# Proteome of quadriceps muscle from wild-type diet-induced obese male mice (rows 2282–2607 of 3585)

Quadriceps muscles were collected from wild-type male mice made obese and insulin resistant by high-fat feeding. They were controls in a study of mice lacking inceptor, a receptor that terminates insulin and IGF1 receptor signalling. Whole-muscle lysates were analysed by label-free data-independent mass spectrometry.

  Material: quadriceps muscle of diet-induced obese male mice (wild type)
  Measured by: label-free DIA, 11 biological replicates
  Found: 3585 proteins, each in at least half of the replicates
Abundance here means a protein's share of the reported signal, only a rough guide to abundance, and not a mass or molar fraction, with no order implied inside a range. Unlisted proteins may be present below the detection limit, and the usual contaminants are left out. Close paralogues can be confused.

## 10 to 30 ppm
Fructose-bisphosphate aldolase B (Aldob); Dual E2 ubiquitin-conjugating enzyme/E3 ubiquitin-protein ligase BIRC6 (Birc6); Coronin-1A (Coro1a); Casein kinase I isoform gamma-2 (Csnk1g2); Dynactin subunit 4 (Dctn4); Isoform of Q80UP3, Diacylglycerol kinase (Dgkz); Eukaryotic elongation factor 2 kinase (Eef2k); Isoform of Q9EPW0, Phosphatidylinositol-3,4-bisphosphate 4-phosphatase (Inpp4a); Iron-sulfur cluster assembly enzyme ISCU (Iscu); Kelch-like protein 22 (Klhl22); UPF0598 protein C8orf82 homolog (MGI:1925941); Transport and Golgi organization protein 1 homolog (Mia3); Unconventional myosin-Va (Myo5a); NEDD4-binding protein 1 (N4bp1); Oxysterol-binding protein-related protein 11 (Osbpl11); 5-phosphohydroxy-L-lysine phospho-lyase (Phykpl); Pirin (Pir); Proteasome activator complex subunit 2 (Psme2); Proteasome activator complex subunit 3 (Psme3); Protein prenyltransferase alpha subunit repeat-containing 1 (Ptar1); Retinol dehydrogenase 10 (Rdh10); RNA-splicing ligase RtcB homolog (Rtcb); Isoform of Q62203, Splicing factor 3A subunit 2 (Sf3a2); TSC22 domain family protein 1 (Tsc22d1).

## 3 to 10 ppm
Phosphatidylcholine translocator ABCB4 (Abcb4); Broad substrate specificity ATP-binding cassette transporter ABCG2 (Abcg2); Medium-chain acyl-CoA ligase ACSF2, mitochondrial (Acsf2); Long-chain-fatty-acid--CoA ligase 4 (Acsl4); Alpha-adducin (Add1); ADP-dependent glucokinase (Adpgk); Isoform of Q8BGK2, (Adprhl1); Afadin (Afdn); AFG1-like ATPase (Afg1l); Arf-GAP domain and FG repeat-containing protein 1 (Agfg1); Protein argonaute-1 (Ago1); 1-acyl-sn-glycerol-3-phosphate acyltransferase alpha (Agpat1); 1-acyl-sn-glycerol-3-phosphate acyltransferase epsilon (Agpat5); AH receptor-interacting protein (Aip); Adenylate kinase 4, mitochondrial (Ak4); Estradiol 17 beta-dehydrogenase 5 (Akr1c6); 1,5-anhydro-D-fructose reductase (Akr1e2); Delta-aminolevulinic acid dehydratase (Alad); Delta-1-pyrroline-5-carboxylate synthase (Aldh18a1); Alpha-protein kinase 3 (Alpk3); THO complex subunit 4 (Alyref).
Ankyrin-1 (Ank1); Ankyrin repeat domain-containing protein 23 (Ankrd23); Acidic leucine-rich nuclear phosphoprotein 32 family member A (Anp32a); Aminopeptidase N (Anpep); Aquaporin-4 (Aqp4); Coatomer subunit delta (Arcn1); Rho GTPase-activating protein 42 (Arhgap42); Rho guanine nucleotide exchange factor 7 (Arhgef7); ADP-ribosylation factor-like protein 3 (Arl3); Armadillo repeat-containing protein 6 (Armc6); Actin-related protein 2/3 complex subunit 4 (Arpc4); Ankyrin repeat and SOCS box protein 2 (Asb2); Ankyrin repeat and SOCS box protein 5 (Asb5); Tether containing UBX domain for GLUT4 (Aspscr1); Ubiquitin-like modifier-activating enzyme ATG7 (Atg7); Atlastin-3 (Atl3); V-type proton ATPase subunit B, brain isoform (Atp6v1b2); ATP synthase mitochondrial F1 complex assembly factor 1 (Atpaf1); ATP synthase mitochondrial F1 complex assembly factor 2 (Atpaf2); Beta-2-microglobulin (B2m); Tyrosine-protein kinase BAZ1B (Baz1b).
Complement component C9 (C9); Cullin-associated NEDD8-dissociated protein 1 (Cand1); PAT complex subunit CCDC47 (Ccdc47); Coiled-coil domain-containing protein 90B, mitochondrial (Ccdc90b); Copper chaperone for superoxide dismutase (Ccs); Hematopoietic progenitor cell antigen CD34 (Cd34); ADP-ribosyl cyclase/cyclic ADP-ribose hydrolase 1 (Cd38); Hsp90 co-chaperone Cdc37-like 1 (Cdc37l1); Cell division cycle 5-like protein (Cdc5l); Centromere protein V (Cenpv); Centrosomal protein of 170 kDa (Cep170); Acylcarnitine hydrolase (Ces2c); Carboxylesterase 3B (Ces3b); Rab proteins geranylgeranyltransferase component A 1 (Chm); Cysteine and histidine-rich domain-containing protein 1 (Chordc1); CLIP-associating protein 2 (Clasp2); Clathrin light chain B (Cltb); Chymase (Cma1); Calponin-1 (Cnn1); Cartilage oligomeric matrix protein (Comp); Cold shock domain-containing protein E1 (Csde1).
Casein kinase II subunit alpha (Csnk2a1); Transcriptional repressor CTCF (Ctcf); Catenin beta-1 (Ctnnb1); Cytoglobin (Cygb); Cytochrome P450 CYP2D22 (Cyp2d22); Disheveled-associated activator of morphogenesis 1 (Daam1); Aspartate--tRNA ligase, mitochondrial (Dars2); DAZ-associated protein 1 (Dazap1); Nucleolar RNA helicase 2 (Ddx21); DNA fragmentation factor subunit alpha (Dffa); Dehydrogenase/reductase SDR family member 7 (Dhrs7); Dimethylglycine dehydrogenase, mitochondrial (Dmgdh); DnaJ homolog subfamily A member 4 (Dnaja4); DnaJ homolog subfamily B member 11 (Dnajb11); DnaJ homolog subfamily B member 12 (Dnajb12); DnaJ homolog subfamily C member 16 (Dnajc16); Dolichol-phosphate mannosyltransferase subunit 1 (Dpm1); Dipeptidyl peptidase 4 (Dpp4); Destrin (Dstn); D-aminoacyl-tRNA deacylase 2 (Dtd2); Ethylmalonyl-CoA decarboxylase (Echdc1).
EEF1A lysine methyltransferase 1 (Eef1akmt1); Endonuclease/exonuclease/phosphatase family domain-containing protein 1 (Eepd1); Elongation factor-like GTPase 1 (Efl1); Translation initiation factor eIF2B subunit beta (Eif2b2); Eukaryotic translation initiation factor 2D (Eif2d); Eukaryotic translation initiation factor 2 subunit 2 (Eif2s2); Eukaryotic translation initiation factor 3 subunit G (Eif3g); Eukaryotic translation initiation factor 5 (Eif5); Elongator complex protein 1 (Elp1); Glutamyl aminopeptidase (Enpep); Epidermal growth factor receptor substrate 15-like 1 (Eps15l1); Enhancer of rudimentary homolog (Erh); Exocyst complex component 5 (Exoc5); Fibroblast growth factor 13 (Fgf13); Filamin-A-interacting protein 1 (Filip1); Fascin (Fscn1); RNA-binding protein FUS (Fus); Guanidinoacetate N-methyltransferase (Gamt); Golgi-specific brefeldin A-resistance guanine nucleotide exchange factor 1 (Gbf1); Glutamate--cysteine ligase catalytic subunit (Gclc); ARF GTPase-activating protein GIT1 (Git1).
Mannose-1-phosphate guanylyltransferase catalytic subunit beta (Gmppb); Golgi reassembly-stacking protein 2 (Gorasp2); Isoform of Q9WV60, Glycogen synthase kinase-3 beta (Gsk3b); H-2 class I histocompatibility antigen, D-B alpha chain (H2-D1); H-2 class I histocompatibility antigen, Q10 alpha chain (H2-Q10); Hydroxyacylglutathione hydrolase-like protein (Haghl); HBS1-like protein (Hbs1l); Hepatoma-derived growth factor (Hdgf); Vigilin (Hdlbp); Probable E3 ubiquitin-protein ligase HERC4 (Herc4); Hexosaminidase D (Hexd); Hydroxymethylglutaryl-CoA lyase, mitochondrial (Hmgcl); Isoform of Q9Z130, Heterogeneous nuclear ribonucleoprotein D-like (Hnrnpdl); Heterogeneous nuclear ribonucleoprotein L-like (Hnrnpll); Hippocalcin-like protein 1 (Hpcal1); Heat shock 70 kDa protein 12A (Hspa12a); Serine protease HTRA2, mitochondrial (Htra2); Immunoglobulin-binding protein 1 (Igbp1); Cation-independent mannose-6-phosphate receptor (Igf2r); Ig gamma-3 chain C region (Ighg3); Ig-like domain-containing protein (Igkv19-93).
Interleukin enhancer-binding factor 3 (Ilf3); Immunity-related GTPase family M protein 2 (Irgm2); Iron-sulfur cluster assembly 1 homolog, mitochondrial (Isca1); Integrin alpha-4 (Itga4); Intersectin-2 (Itsn2); KH domain-containing, RNA-binding, signal transduction-associated protein 1 (Khdrbs1); Protein KTI12 homolog (Kti12); EKC/KEOPS complex subunit Lage3 (Lage3); Laminin subunit alpha-5 (Lama5); Lamin-B1 (Lmnb1); Lysophospholipase-like protein 1 (Lyplal1); Protein mago nashi homolog (Magoh/Magohb); Microtubule-associated protein 1A (Map1a); Microtubule-associated protein 1 light chain 3 alpha (Map1lc3a); Mitogen-activated protein kinase kinase kinase kinase 5 (Map4k5); MAP7 domain-containing protein 1 (Map7d1); Methionine--tRNA ligase, mitochondrial (Mars2); Microtubule-associated serine/threonine-protein kinase 4 (Mast4); Mitochondrial antiviral-signaling protein (Mavs); Membrane-bound acylglycerophosphatidylinositol O-acyltransferase MBOAT7 (Mboat7); Cell surface glycoprotein MUC18 (Mcam).
Microfibrillar-associated protein 2 (Mfap2); E3 ubiquitin-protein ligase makorin-2 (Mkrn2); MOB kinase activator 2 (Mob2); Protein MON2 homolog (Mon2); Mannose-P-dolichol utilization defect 1 protein (Mpdu1); Large ribosomal subunit protein uL18m (Mrpl18); Isoform of Q99N89, L51_S25_CI-B8 domain-containing protein (Mrpl43); Isoform of Q8JZS9, Ribosomal_S10 domain-containing protein (Mrpl48); Small ribosomal subunit protein mS22 (Mrps22); Large ribosomal subunit protein mL65 (Mrps30); Methionine-R-sulfoxide reductase B1 (Msrb1); Protein LYRIC (Mtdh); Translation initiation factor IF-2, mitochondrial (Mtif2); Musculoskeletal embryonic nuclear protein 1 (Mustn1); Mevalonate kinase (Mvk); Myosin motor domain-containing protein (Myo18b); N-alpha-acetyltransferase 20 (Naa20); Neurofilament light polypeptide (Nefl); Neudesin (Nenf); Nuclear factor 1 X-type (Nfix); Peptide-N(4)-(N-acetyl-beta-glucosaminyl)asparagine amidase (Ngly1).
Na(+)/H(+) exchange regulatory cofactor NHE-RF2 (Nherf2); Protein Niban 1 (Niban1); Protein NipSnap homolog 1 (Nipsnap1); NmrA-like family domain-containing protein 1 (Nmral1); Glycylpeptide N-tetradecanoyltransferase 2 (Nmt2); Non-POU domain-containing octamer-binding protein (Nono); NPC intracellular cholesterol transporter 2 (Npc2); Cytosolic 5'-nucleotidase 1A (Nt5c1a); Iron-sulfur cluster transfer protein NUBPL (Nubpl); Diphosphoinositol polyphosphate phosphohydrolase 3-alpha (Nudt10/Nudt11); Mitochondrial coenzyme A diphosphatase NUDT8 (Nudt8); Nucleoporin 205 (Nup205); Optineurin (Optn); Oxidation resistance protein 1 (Oxr1); Serine/threonine-protein kinase PAK 2 (Pak2); Isoform of O54931, AKAP2_C domain-containing protein (Pakap); Palladin (Palld); Protein mono-ADP-ribosyltransferase PARP3 (Parp3); Phosphoenolpyruvate carboxykinase [GTP], mitochondrial (Pck2); 3-phosphoinositide-dependent protein kinase 1 (Pdpk1); Sister chromatid cohesion protein PDS5 homolog B (Pds5b).
Peroxisomal membrane protein 11B (Pex11b); Peroxisomal membrane protein PEX16 (Pex16); Prefoldin subunit 1 (Pfdn1); Serine/threonine-protein phosphatase PGAM5, mitochondrial (Pgam5); Phospholipase A-2-activating protein (Plaa); Plasminogen receptor (KT) (Plgrkt); Perilipin-1 (Plin1); Plastin-3 (Pls3); Phosphomannomutase 1 (Pmm1); Patatin-like phospholipase domain-containing protein 7 (Pnpla7); Podocan (Podn); GDP-fucose protein O-fucosyltransferase 2 (Pofut2); Serum paraoxonase/arylesterase 1 (Pon1); Serine/threonine-protein phosphatase PP1-alpha catalytic subunit (Ppp1ca); Protein phosphatase 1 regulatory subunit 12A (Ppp1r12a); Isoform of Q7TNL5, Serine/threonine-protein phosphatase 2A 56 kDa regulatory subunit (Ppp2r5d); Serine/threonine-protein phosphatase 6 catalytic subunit (Ppp6c); Protein kinase C delta type (Prkcd); U4/U6 small nuclear ribonucleoprotein Prp4 (Prpf4); Proteasome subunit beta type-8 (Psmb8); Proline-serine-threonine phosphatase-interacting protein 2 (Pstpip2).
Parathymosin (Ptms); Poliovirus receptor (Pvr); E3 SUMO-protein ligase RanBP2 (Ranbp2); Probable arginine--tRNA ligase, mitochondrial (Rars2); Ribonucleoprotein PTB-binding 1 (Raver1); Ribokinase (Rbks); Calcipressin-1 (Rcan1); Reticulocalbin-3 (Rcn3); CapZ-interacting protein (Rcsd1); Transcription factor p65 (Rela); Rho-related GTP-binding protein RhoB (Rhob); 2-iminobutanoate/2-iminopropanoate deaminase (Rida); E3 ubiquitin ligase Rnf121 (Rnf121); Large ribosomal subunit protein uL3 (Rpl3); Large ribosomal subunit protein eL38 (Rpl38); Pseudouridylate synthase RPUSD4, mitochondrial (Rpusd4); Ras-related GTP-binding protein C (Rragc); Protein S100-B (S100b); Scaffold attachment factor B2 (Safb2); Sarcosine dehydrogenase, mitochondrial (Sardh); Protein SCO1 homolog, mitochondrial (Sco1).
Signal peptidase complex catalytic subunit SEC11A (Sec11a); Protein SEC13 homolog (Sec13); Selenide, water dikinase 2 (Sephs2); Septin-4 (Septin4); Protein SERAC1 (Serac1); Heparin cofactor 2 (Serpind1); Glia-derived nexin (Serpine2); Splicing factor 3B subunit 5 (Sf3b5); Sideroflexin-3 (Sfxn3); Sialate O-acetylesterase (Siae); Superkiller complex protein 3 (Skic3); Mitochondrial glutamate carrier 1 (Slc25a22); Mitochondrial outer membrane protein SLC25A46 (Slc25a46); Metal cation symporter ZIP14 (Slc39a14); Sphingomyelin phosphodiesterase 2 (Smpd2); Cyclic GMP-AMP phosphodiesterase SMPDL3A (Smpdl3a); Smoothelin-like protein 1 (Smtnl1); U2 small nuclear ribonucleoprotein A' (Snrpa1); Small nuclear ribonucleoprotein Sm D2 (Snrpd2); Sorting nexin-4 (Snx4); Sorbitol dehydrogenase (Sord).
Isoform of Q9QWI6, AIP3 domain-containing protein (Srcin1); Signal recognition particle 9 kDa protein (Srp9); Serine/arginine repetitive matrix protein 2 (Srrm2); Stromal interaction molecule 2 (Stim2); E3 ubiquitin-protein ligase CHIP (Stub1); Small ubiquitin-related modifier 3 (Sumo3); SUN domain-containing protein 1 (Sun1); Seminal vesicle secretory protein 4 (Svs4); DNA repair protein SWI5 homolog (Swi5); Phosphatidate cytidylyltransferase, mitochondrial (Tamm41); Transport and Golgi organization 2 homolog (Tango2); Serine/threonine-protein kinase TAO1 (Taok1); Isoform of Q921F2, TAR DNA-binding protein 43 (Tardbp); TBC1 domain family member 24 (Tbc1d24); Tubulin-specific chaperone C (Tbcc); Transcription elongation regulator 1 (Tcerg1); Transcription factor A, mitochondrial (Tfam); Isoform of P70318, Nucleolysin TIAR (Tial1); Mitochondrial import inner membrane translocase subunit Tim29 (Timm29); Tubulointerstitial nephritis antigen-like (Tinagl1); Calcium load-activated calcium channel (Tmco1).
Transmembrane protein 161A (Tmem161a); Transmembrane protein 201 (Tmem201); Cell cycle control protein 50A (Tmem30a); Protein disulfide-isomerase TMX3 (Tmx3); Torsin-1A-interacting protein 2 (Tor1aip2); Isoform of O54818, Tpd52l1 protein (Tpd52l1); TraB domain-containing protein (Trabd); Trafficking protein particle complex 8 (Trappc8); GRIP domain-containing protein (Trip11); Mitochondrial tRNA-specific 2-thiouridylase 1 (Trmu); UDP-N-acetylhexosamine pyrophosphorylase (Uap1); Ubiquitin-like modifier-activating enzyme 6 (Uba6); (E3-independent) E2 ubiquitin-conjugating enzyme UBE2O (Ube2o); Nucleolar transcription factor 1 (Ubtf); Ubiquitin carboxyl-terminal hydrolase isozyme L5 (Uchl5); Ubiquitin-fold modifier 1 (Ufm1); UDP-glucose 6-dehydrogenase (Ugdh); UDP-glucuronosyltransferase 2A3 (Ugt2a3); Uracil phosphoribosyltransferase homolog (Uprt); Ubiquitin carboxyl-terminal hydrolase 8 (Usp8); Vasodilator-stimulated phosphoprotein (Vasp).
Very low-density lipoprotein receptor (Vldlr); Vacuolar protein sorting-associated protein 11 homolog (Vps11); Intermembrane lipid transfer protein VPS13C (Vps13c); von Willebrand factor A domain-containing protein 1 (Vwa1); WD repeat-containing protein 43 (Wdr43); Tyrosine--tRNA ligase, mitochondrial (Yars2); Y-box-binding protein 1 (Ybx1); Tyrosine-protein kinase Yes (Yes1).